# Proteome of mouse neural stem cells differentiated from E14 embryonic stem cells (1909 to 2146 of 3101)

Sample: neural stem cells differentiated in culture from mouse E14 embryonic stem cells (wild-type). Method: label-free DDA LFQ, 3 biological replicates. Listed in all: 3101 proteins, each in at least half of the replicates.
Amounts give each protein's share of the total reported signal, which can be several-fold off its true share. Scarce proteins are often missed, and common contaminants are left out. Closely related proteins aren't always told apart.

* Snx12 (Sorting nexin-12)  52 ppm
* Creld2 (Protein disulfide isomerase Creld2)  52 ppm
* Rdh11 (Retinol dehydrogenase 11)  52 ppm
* Fhl1 (Four and a half LIM domains protein 1)  52 ppm
* Fam162a (Protein FAM162A)  52 ppm
* Ago2 (Protein argonaute-2)  52 ppm
* Oard1 (ADP-ribose glycohydrolase OARD1)  52 ppm
* Rnf2 (E3 ubiquitin-protein ligase RING2)  51 ppm
* Asah1 (Acid ceramidase)  51 ppm
* Edc3 (Enhancer of mRNA-decapping protein 3)  51 ppm
* Vps26b (Vacuolar protein sorting-associated protein 26B)  51 ppm
* Wdr82 (WD repeat-containing protein 82)  51 ppm
* Parva (Alpha-parvin)  51 ppm, found in 2 of 3
* Ythdf3 (YTH domain-containing family protein 3)  51 ppm
* Pold2 (DNA polymerase delta subunit 2)  51 ppm
* Mvk (Mevalonate kinase)  51 ppm
* Exosc7 (Exosome complex exonuclease RRP42)  51 ppm
* Tp53bp1 (TP53-binding protein 1)  51 ppm
* Impdh1 (Inosine-5'-monophosphate dehydrogenase 1)  51 ppm
* Ehd4 (EH domain-containing protein 4)  51 ppm
* Eefsec (Selenocysteine-specific elongation factor)  51 ppm
* Msto1 (Protein misato homolog 1)  51 ppm
* Rida (2-iminobutanoate/2-iminopropanoate deaminase)  51 ppm
* Ppp4r3a (Serine/threonine-protein phosphatase 4 regulatory subunit 3A)  51 ppm
* Mcam (Cell surface glycoprotein MUC18)  51 ppm
* Bri3bp (BRI3-binding protein)  51 ppm
* Selenof (Selenoprotein F)  51 ppm
* Mki67 (Proliferation marker protein Ki-67)  51 ppm
* Rrp7a (Ribosomal RNA-processing protein 7 homolog A)  50 ppm
* Sec23b (Protein transport protein Sec23B)  50 ppm
* Rbm28 (RNA-binding protein 28)  50 ppm
* Pten (Phosphatidylinositol 3,4,5-trisphosphate 3-phosphatase and dual-specificity protein phosphatase PTEN)  50 ppm
* Thoc2 (THO complex subunit 2)  50 ppm
* Anxa5 (Annexin A5)  50 ppm
* Wdr74 (WD repeat-containing protein 74)  50 ppm
* Imp4 (U3 small nucleolar ribonucleoprotein protein IMP4)  50 ppm
* Xrcc6 (X-ray repair cross-complementing protein 6)  50 ppm
* Rrp9 (U3 small nucleolar RNA-interacting protein 2)  50 ppm
* Gfm1 (Elongation factor G, mitochondrial)  50 ppm
* Me2 (NAD-dependent malic enzyme, mitochondrial)  50 ppm
* Degs1 (Sphingolipid delta(4)-desaturase DES1)  50 ppm
* Rbm26 (RNA-binding protein 26)  50 ppm
* Adnp (Activity-dependent neuroprotector homeobox protein)  50 ppm
* Tpx2 (Targeting protein for Xklp2)  50 ppm
* Mtx1 (Metaxin-1)  50 ppm
* Pkp2 (Plakophilin-2)  50 ppm
* Dctn1 (Dynactin subunit 1)  50 ppm
* Mettl16 (RNA N(6)-adenosine-methyltransferase METTL16)  50 ppm
* Exosc3 (Exosome complex component RRP40)  50 ppm
* Ppp2r5c (Serine/threonine-protein phosphatase 2A 56 kDa regulatory subunit gamma isoform)  50 ppm
* Pfkm (ATP-dependent 6-phosphofructokinase, muscle type)  50 ppm
* Gatad2b (Transcriptional repressor p66-beta)  50 ppm
* Ramac (RNA guanine-N7 methyltransferase activating subunit)  50 ppm
* Gsk3b (Glycogen synthase kinase-3 beta)  50 ppm
* Golm1 (Golgi membrane protein 1)  50 ppm
* Zc3h18 (Zinc finger CCCH domain-containing protein 18)  49 ppm
* Asl (Argininosuccinate lyase)  49 ppm
* Bpnt1 (3'(2'),5'-bisphosphate nucleotidase 1)  49 ppm
* Cpsf3 (Cleavage and polyadenylation specificity factor subunit 3)  49 ppm
* Slx9 (Ribosome biogenesis protein SLX9 homolog)  49 ppm
* Surf6 (Surfeit locus protein 6)  49 ppm
* Ttc9c (Tetratricopeptide repeat protein 9C)  49 ppm
* Cdk9 (Cyclin-dependent kinase 9)  49 ppm
* Cisd2 (CDGSH iron-sulfur domain-containing protein 2)  49 ppm
* Tmod3 (Tropomodulin-3)  49 ppm
* Eif2b5 (Translation initiation factor eIF2B subunit epsilon)  49 ppm
* Trappc3 (Trafficking protein particle complex subunit 3)  49 ppm
* Sall1 (Sal-like protein 1)  49 ppm
* Rbm10 (RNA-binding protein 10)  49 ppm
* Samm50 (Sorting and assembly machinery component 50 homolog)  49 ppm
* Sec23a (Protein transport protein Sec23A)  49 ppm
* Mlec (Malectin)  49 ppm
* Lpp (Lipoma-preferred partner homolog)  49 ppm
* Rnaseh2a (Ribonuclease H2 subunit A)  49 ppm
* Exosc10 (Exosome complex component 10)  49 ppm
* Dag1 (Dystroglycan 1)  49 ppm
* Nudcd3 (NudC domain-containing protein 3)  49 ppm
* Slc25a11 (Mitochondrial 2-oxoglutarate/malate carrier protein)  49 ppm
* Ndufa5 (NADH dehydrogenase [ubiquinone] 1 alpha subcomplex subunit 5)  48 ppm
* Hmmr (Hyaluronan mediated motility receptor)  48 ppm
* Hpcal1 (Hippocalcin-like protein 1)  48 ppm
* Gfus (GDP-L-fucose synthase)  48 ppm
* Trim71 (E3 ubiquitin-protein ligase TRIM71)  48 ppm
* Ppp2cb (Serine/threonine-protein phosphatase 2A catalytic subunit beta isoform)  48 ppm, found in 2 of 3
* Ppme1 (Protein phosphatase methylesterase 1)  48 ppm
* Atxn2 (Ataxin-2)  48 ppm
* Ddx56 (Probable ATP-dependent RNA helicase DDX56)  48 ppm
* Polr1b (DNA-directed RNA polymerase I subunit RPA2)  48 ppm
* Mrps22 (Small ribosomal subunit protein mS22)  48 ppm
* Ddx20 (Probable ATP-dependent RNA helicase DDX20)  48 ppm
* Aarsd1 (Alanyl-tRNA editing protein Aarsd1)  48 ppm
* Emc7 (Endoplasmic reticulum membrane protein complex subunit 7)  48 ppm
* Dlg1 (Disks large homolog 1)  48 ppm
* Ptpn11 (Tyrosine-protein phosphatase non-receptor type 11)  48 ppm
* Erlin2 (Erlin-2)  48 ppm
* Cdc73 (Parafibromin)  47 ppm
* Nrk (Nik-related protein kinase)  47 ppm
* Eci1 (Enoyl-CoA delta isomerase 1, mitochondrial)  47 ppm
* Sp3 (Transcription factor Sp3)  47 ppm
* Srsf4 (Serine/arginine-rich splicing factor 4)  47 ppm
* Ddah2 (Putative hydrolase DDAH2)  47 ppm
* Rad23a (UV excision repair protein RAD23 homolog A)  47 ppm
* Abi1 (Abl interactor 1)  47 ppm
* Lsg1 (Large subunit GTPase 1 homolog)  47 ppm
* Rab8a/Rab8b (Ras-related protein Rab-8A)  47 ppm
* Acsl3 (Fatty acid CoA ligase Acsl3)  47 ppm
* Gnai3 (Guanine nucleotide-binding protein G(i) subunit alpha-3)  47 ppm
* Surf2 (Surfeit locus protein 2)  47 ppm
* Rfc3 (Replication factor C subunit 3)  47 ppm
* Dcaf7 (DDB1- and CUL4-associated factor 7)  47 ppm
* Map2k4 (Dual specificity mitogen-activated protein kinase kinase 4)  47 ppm
* Mrps23 (Small ribosomal subunit protein mS23)  47 ppm
* Arl6 (ADP-ribosylation factor-like protein 6)  47 ppm
* Arih1 (E3 ubiquitin-protein ligase ARIH1)  47 ppm
* Spin1 (Spindlin-1)  46 ppm
* Tnpo2 (Transportin-2)  46 ppm
* Baiap2 (BAR/IMD domain-containing adapter protein 2)  46 ppm
* Stk26 (Serine/threonine-protein kinase 26)  46 ppm
* Thoc3 (THO complex subunit 3)  46 ppm
* Slc25a1 (Tricarboxylate transport protein, mitochondrial)  46 ppm
* Mdc1 (Mediator of DNA damage checkpoint protein 1)  46 ppm
* Ntmt1 (N-terminal Xaa-Pro-Lys N-methyltransferase 1)  46 ppm
* Nacc1 (Nucleus accumbens-associated protein 1)  46 ppm
* Stt3b (Dolichyl-diphosphooligosaccharide--protein glycosyltransferase subunit STT3B)  46 ppm
* Tmem33 (Transmembrane protein 33)  46 ppm
* Gga2 (ADP-ribosylation factor-binding protein GGA2)  46 ppm
* Clint1 (Clathrin interactor 1)  46 ppm
* Hook1 (Protein Hook homolog 1)  46 ppm
* Rsu1 (Ras suppressor protein 1)  46 ppm
* Pgam5 (Serine/threonine-protein phosphatase PGAM5, mitochondrial)  46 ppm
* Cpped1 (Serine/threonine-protein phosphatase CPPED1)  46 ppm
* Bnip1 (Vesicle transport protein SEC20)  46 ppm
* Bod1l (Biorientation of chromosomes in cell division protein 1-like 1)  46 ppm
* Ero1a (ERO1-like protein alpha)  46 ppm
* Utp3 (Something about silencing protein 10)  46 ppm
* Naa40 (N-alpha-acetyltransferase 40)  46 ppm
* Urm1 (Ubiquitin-related modifier 1)  46 ppm
* Rrp8 (Ribosomal RNA-processing protein 8)  46 ppm
* Znf512 (Zinc finger protein 512)  46 ppm
* Rheb (GTP-binding protein Rheb)  46 ppm
* Gtf2f1 (General transcription factor IIF subunit 1)  46 ppm
* Rras2 (Ras-related protein R-Ras2)  45 ppm
* Cd2bp2 (CD2 antigen cytoplasmic tail-binding protein 2)  45 ppm
* Cdc23 (Cell division cycle protein 23 homolog)  45 ppm
* Trim25 (E3 ubiquitin/ISG15 ligase TRIM25)  45 ppm
* Rcn3 (Reticulocalbin-3)  45 ppm
* Pycr2 (Pyrroline-5-carboxylate reductase 2)  45 ppm
* Ube2o ((E3-independent) E2 ubiquitin-conjugating enzyme UBE2O)  45 ppm
* Sigmar1 (Sigma non-opioid intracellular receptor 1)  45 ppm, found in 2 of 3
* Urb1 (Nucleolar pre-ribosomal-associated protein 1)  45 ppm
* Emc1 (ER membrane protein complex subunit 1)  45 ppm
* Sgpl1 (Sphingosine-1-phosphate lyase 1)  45 ppm
* Anapc2 (Anaphase-promoting complex subunit 2)  45 ppm
* Ppan (Suppressor of SWI4 1 homolog)  45 ppm
* Snx1 (Sorting nexin-1)  45 ppm
* Lpcat1 (Lysophosphatidylcholine acyltransferase 1)  45 ppm
* Tfe3 (Transcription factor E3)  45 ppm
* Tsg101 (Tumor susceptibility gene 101 protein)  45 ppm
* Dnajc11 (DnaJ homolog subfamily C member 11)  45 ppm
* Washc2 (WASH complex subunit 2)  45 ppm
* Dvl2 (Segment polarity protein dishevelled homolog DVL-2)  45 ppm
* Vamp3/Vamp2 (Vesicle-associated membrane protein 3)  45 ppm
* Pdlim5 (PDZ and LIM domain protein 5)  45 ppm
* Yme1l1 (ATP-dependent zinc metalloprotease YME1L1)  45 ppm
* Acy1 (Aminoacylase-1)  45 ppm
* Rhot1 (Mitochondrial Rho GTPase 1)  45 ppm
* Chchd2 (Coiled-coil-helix-coiled-coil-helix domain-containing protein 2)  45 ppm
* Szrd1 (SUZ RNA-binding domain-containing)  45 ppm
* Rpp30 (Ribonuclease P protein subunit p30)  45 ppm
* Rcl1 (RNA 3'-terminal phosphate cyclase-like protein)  45 ppm
* Nop14 (Nucleolar protein 14)  45 ppm
* Rcor2 (REST corepressor 2)  45 ppm
* Ppp6c (Serine/threonine-protein phosphatase 6 catalytic subunit)  44 ppm
* Anxa4 (Annexin A4)  44 ppm
* Pola1 (DNA polymerase alpha catalytic subunit)  44 ppm
* Lama3 (Laminin subunit alpha-3)  44 ppm
* Mapk3 (Mitogen-activated protein kinase 3)  44 ppm
* Tsfm (Elongation factor Ts, mitochondrial)  44 ppm
* Q91V76 (Ester hydrolase C11orf54 homolog)  44 ppm
* Pum2 (Pumilio homolog 2)  44 ppm
* Dpf2 (Zinc finger protein ubi-d4)  44 ppm
* Ckap2 (Cytoskeleton-associated protein 2)  44 ppm
* Bag4 (BAG family molecular chaperone regulator 4)  44 ppm
* Por (NADPH--cytochrome P450 reductase)  44 ppm
* Ube2a (Ubiquitin-conjugating enzyme E2 A)  44 ppm
* Bag2 (BAG family molecular chaperone regulator 2)  44 ppm
* Cnpy3 (Protein canopy homolog 3)  44 ppm
* Ilk (Scaffold protein ILK)  44 ppm
* Scp2 (Sterol carrier protein 2)  44 ppm
* Gtse1 (G2 and S phase-expressed protein 1)  44 ppm
* Clasp1 (CLIP-associating protein 1)  44 ppm
* Ankrd17 (Ankyrin repeat domain-containing protein 17)  44 ppm
* Incenp (Inner centromere protein)  44 ppm
* Rragc (Ras-related GTP-binding protein C)  44 ppm
* Fam32a (Protein FAM32A)  43 ppm
* Apoe (Apolipoprotein E)  43 ppm
* Strbp (Spermatid perinuclear RNA-binding protein)  43 ppm
* Csk (Tyrosine-protein kinase CSK)  43 ppm
* Lzic (Protein LZIC)  43 ppm
* Paip1 (Polyadenylate-binding protein-interacting protein 1)  43 ppm
* Rbm27 (RNA-binding protein 27)  43 ppm
* Bcl2l13 (Bcl-2-like protein 13)  43 ppm
* Gnl2 (Nucleolar GTP-binding protein 2)  43 ppm
* Anln (Anillin)  43 ppm
* Ccna2 (Cyclin-A2)  43 ppm
* Riox2 (Ribosomal oxygenase 2)  43 ppm
* Exosc4 (Exosome complex component RRP41)  43 ppm
* Eppk1 (Epiplakin)  43 ppm
* Zc3h11a (Zinc finger CCCH domain-containing protein 11A)  43 ppm
* Dap3 (Small ribosomal subunit protein mS29)  43 ppm
* Fam114a2 (Protein FAM114A2)  43 ppm
* Dhx30 (ATP-dependent RNA helicase DHX30)  43 ppm
* Cpsf1 (Cleavage and polyadenylation specificity factor subunit 1)  43 ppm
* Plk1 (Serine/threonine-protein kinase PLK1)  43 ppm
* Tnks2 (Poly [ADP-ribose] polymerase tankyrase-2)  43 ppm
* Rpusd2 (Pseudouridylate synthase RPUSD2)  43 ppm
* Ubp1 (Upstream-binding protein 1)  42 ppm
* Clpp (ATP-dependent Clp protease proteolytic subunit, mitochondrial)  42 ppm
* Psph (Phosphoserine phosphatase)  42 ppm
* Thoc1 (THO complex subunit 1)  42 ppm
* Lsm14a (Protein LSM14 homolog A)  42 ppm
* Gltp (Glycolipid transfer protein)  42 ppm
* Napg (Gamma-soluble NSF attachment protein)  42 ppm
* Agfg1 (Arf-GAP domain and FG repeat-containing protein 1)  42 ppm
* Pmm1 (Phosphomannomutase 1)  42 ppm
* Prrc1 (Protein PRRC1)  42 ppm
* Utp18 (U3 small nucleolar RNA-associated protein 18 homolog)  42 ppm
* Lmnb2 (Lamin-B2)  42 ppm
* Tollip (Toll-interacting protein)  42 ppm
* Ppwd1 (Peptidylprolyl isomerase domain and WD repeat-containing protein 1)  42 ppm
* Nup58 (Nucleoporin p58/p45)  42 ppm
* Kif11 (Kinesin-like protein KIF11)  42 ppm
* Tacc3 (Transforming acidic coiled-coil-containing protein 3)  42 ppm
* Tmem9/Tmem9b (Proton-transporting V-type ATPase complex assembly regulator TMEM9)  42 ppm
* Cnot9 (CCR4-NOT transcription complex subunit 9)  42 ppm
* Brd3 (Bromodomain-containing protein 3)  42 ppm
* Frg1 (Protein FRG1)  42 ppm
* Leo1 (RNA polymerase-associated protein LEO1)  42 ppm